Metabolites in fasting blood plasma of healthy adult humans

Fasting EDTA plasma was collected from healthy adults who served as the comparison group in a study of COVID-19 convalescence. About 180 small molecules, including amino acids, organic acids, sugars, fatty acids, acylcarnitines and bile acids, were measured with a targeted, derivatization-based LC-MS/MS panel calibrated against authentic standards, which gives absolute concentrations.

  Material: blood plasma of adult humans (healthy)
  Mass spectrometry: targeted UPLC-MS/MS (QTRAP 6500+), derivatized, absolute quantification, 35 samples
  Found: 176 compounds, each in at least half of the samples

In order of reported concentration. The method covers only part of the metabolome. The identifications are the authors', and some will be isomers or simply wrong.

  Glucose
  Lactic acid
  Palmitic acid
  Alanine
  Linoleic acid
  Glutamic acid
  Pyroglutamic acid
  Glycine
  Oleic acid
  Lysine
  Proline
  Citric acid
  Valine
  Leucine
  Ornithine
  Serine
  Cystine
  CAR 2:0
  Aconitic acid
  3-Hydroxybutyric acid
  Histidine
  Tryptophan
  Arginine
  Threonine
  Tyrosine
  Phenylalanine
  Isoleucine
  Carnitine
  Arachidonic acid
  Pyruvic acid
  2-Hydroxybutyric acid
  Creatine
  Methionine
  3-Methyl-2-oxovaleric acid
  Glutamine — seen in 29 of 35
  Ketoleucine
  Citrulline
  6-Octadecenoic acid
  Glyceraldehyde — seen in 34 of 35
  Palmitoleic acid
  2-Aminobutyric acid
  Hydroxypropionic acid — seen in 31 of 35
  Xylose
  alpha-Linolenic acid
  Glycolic acid
  Caprylic acid
  DHA
  2-Ketoisovaleric acid
  Myristic acid — seen in 33 of 35
  Malic acid
  Isocitric acid
  2-Oxoglutaric acid — seen in 28 of 35
  Homoserine
  2-Hydroxy-3-methylbutyric acid
  Succinic acid
  Glyceric acid
  Dimethylglycine
  Ribonic acid
  Erythronic acid
  Methylmalonic acid
  Threonic acid
  S-Methylcysteine — seen in 34 of 35
  N-Acetylglycine — seen in 34 of 35
  5-Aminolevulinic acid
  gamma-Linolenic acid
  Linoelaidic acid
  Acetic acid
  Shikimic acid
  Docosapentaenoic acid
  Guanidoacetic acid
  3,4-Dihydroxymandelic acid
  EPA
  Ribose 5-phosphate — seen in 34 of 35
  Dihomo-gamma-linolenic acid
  Benzoic acid
  Isovaleric acid
  Aspartic acid — seen in 31 of 35
  Maleic acid
  Glutaconic acid — seen in 34 of 35
  Pipecolic acid
  Maltose
  Glycochenodeoxycholic acid
  Gluconolactone
  AMP
  2-Hydroxyisobutyric acid — seen in 34 of 35
  Capric acid
  Asparagine
  N1-Methylnicotinamide
  Phenylacetic acid
  Pentadecanoic acid
  CAR 3:0
  Lauric acid — seen in 32 of 35
  N-Acetylserine
  Caproic acid — seen in 33 of 35
  Adrenic acid
  2-Methylbutyric acid
  Kynurenine
  Rhamnose
  Margaric acid — seen in 29 of 35
  Fumaric acid — seen in 34 of 35
  Indole-3-acetamide — seen in 29 of 35
  Glucose 6-phosphate
  Fructose 6-phosphate
  Indoleacetic acid
  N-Acetylalanine
  Phenylacetylglutamine
  3-Hydroxyisovaleric acid
  4-Hydroxyphenylpyruvic acid
  3-Indolepropionic acid
  GMP
  N-Acetylneuraminic acid
  Aminoadipic acid — seen in 20 of 35
  Hippuric acid
  5-Dodecenoic acid
  5-Hydroxylysine
  2-Methyl-4-pentenoic acid
  Ribulose
  N-Acetylglucosamine
  Chenodeoxycholic acid
  Homovanillic acid
  FA 17:1
  Maltotriose — seen in 31 of 35
  Myristoleic acid — seen in 34 of 35
  Isobutyric acid
  CAR 18:1
  CAR 18:2
  CAR 18:0
  Heptanoic acid
  Dihydrocaffeic acid
  Lactulose
  Citramalic acid
  Azelaic acid
  FA 19:1
  Xylulose — seen in 32 of 35
  4-Hydroxyphenylacetic acid — seen in 32 of 35
  10-Undecenoic acid
  N-Acetylaspartic acid
  CAR 10:0
  Glycoursodeoxycholic acid — seen in 33 of 35
  Fructose
  Adipic acid
  Propionic acid
  Glucaric acid
  Melatonin
  Phenyllactic acid
  CAR 16:0
  Nonanoic acid — seen in 32 of 35
  Glycocholic acid — seen in 31 of 35
  CAR 4:0
  Nicotinic acid — seen in 30 of 35
  Pimelic acid
  CAR 8:0 — seen in 34 of 35
  Isoursodeoxycholic acid — seen in 25 of 35
  Glycyl-proline — seen in 34 of 35
  CAR 12:0
  Myristelaidic acid
  Taurochenodeoxycholic acid
  Malonic acid
  Suberic acid — seen in 33 of 35
  CAR 4:0;Me
  CAR DC5:0
  Glycodeoxycholic acid — seen in 26 of 35
  Methylsuccinic acid — seen in 30 of 35
  2-Hydroxyphenylacetic acid
  CAR DC3:0 — seen in 31 of 35
  2-Furoic acid
  Cholic acid — seen in 26 of 35
  3-(3-Hydroxyphenyl)-3-hydroxypropanoic acid — seen in 33 of 35
  N-Acetylglutamine — seen in 34 of 35
  Carnosine — seen in 33 of 35
  CAR 14:0
  Butyric acid
  Phenylpyruvic acid — seen in 20 of 35
  Anserine
  4-Hydroxybenzoic acid — seen in 24 of 35
  CAR 6:0 — seen in 20 of 35

Glucose and lactate lead the list, followed by free fatty acids such as palmitic and linoleic acid and the common amino acids, which is what fasting plasma should look like. Glutamine reads far lower than its usual plasma concentration while pyroglutamic acid and glutamate read high, which probably reflects glutamine cyclizing to pyroglutamate during sample handling or derivatization rather than true levels.